## GAMMA-ADR AP-1 complex subunit gamma-1 in Arabidopsis thaliana

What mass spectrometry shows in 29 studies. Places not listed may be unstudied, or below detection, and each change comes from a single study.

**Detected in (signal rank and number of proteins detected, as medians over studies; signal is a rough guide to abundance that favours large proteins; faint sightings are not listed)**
root — no. 1100 of 5700 (6 studies, 740 to 1800)
shoot — no. 1500 of 5200 (4 studies, 330 to 2500)
cell suspension culture — no. 1600 of 4800 (1 study)
seedling — no. 2000 of 5600 (8 studies, middle half 1600 to 2500)
leaf epidermis (Arabidopsis thaliana with Fusarium graminearum) — no. 1700 of 3600 (1 study)
seed — no. 2700 of 7800 (1 study)
cultured cells — no. 1900 of 3500 (3 studies, 1500 to 2100)
whole plant — no. 2400 of 4800 (2 studies)
leaf — no. 2100 of 3800 (2 studies, 1900 to 2400)

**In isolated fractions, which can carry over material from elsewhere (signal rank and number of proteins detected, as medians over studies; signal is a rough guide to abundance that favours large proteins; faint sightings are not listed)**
cultured cells, clathrin-coated vesicles — no. 4 of 3400 (1 study)
cell suspension culture, soluble fraction — no. 1400 of 6000 (1 study)

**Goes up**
pNHP1 line vs wild type — leaves of 28-day-old Arabidopsis thaliana plants — 4.4x (n=3)
pNHP2 line vs wild type — leaves of 28-day-old Arabidopsis thaliana plants — 4.5x (n=3)

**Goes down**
imbibed (48 h) vs after-ripened seeds, monosomal fraction — seeds of Arabidopsis thaliana accession Cvi-0 — 3.5x (n=3)
Cvi-0 vs Col-0, imbibed seeds, monosomal fraction — seeds of Arabidopsis thaliana accession Cvi-0 vs seeds of Arabidopsis thaliana accession Col-0 — 2.6x (n=3)
72 h white light vs 0 h (etiolated) — whole seedlings of Arabidopsis thaliana Col-0 grown 3 days in the dark — 4.8x (n=3)
96 h white light vs 0 h (etiolated) — whole seedlings of Arabidopsis thaliana Col-0 grown 3 days in the dark — 2.8x (n=3)

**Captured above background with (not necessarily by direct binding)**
SWP73B-YFP pull-down vs YFP-only control — anti-GFP pull-downs from three-week-old Arabidopsis thaliana plants — 2.8x (n=6)